**pi4k2a, Phosphatidylinositol 4-kinase type 2-alpha, Danio rerio**

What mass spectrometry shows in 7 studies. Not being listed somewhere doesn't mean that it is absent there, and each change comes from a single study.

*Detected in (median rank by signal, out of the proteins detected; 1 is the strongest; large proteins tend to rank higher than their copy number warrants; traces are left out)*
- larval trunk  #1700 of 5700 (1 study)
- embryo  #2200 of 5700 (2 studies, 1200 to 3200)
- ventricle  #2600 of 5000 (1 study)
- sperm  #2900 of 4700 (1 study)
- larva  #3600 of 6000 (1 study)
- PAC2 cells  #4200 of 6400 (1 study)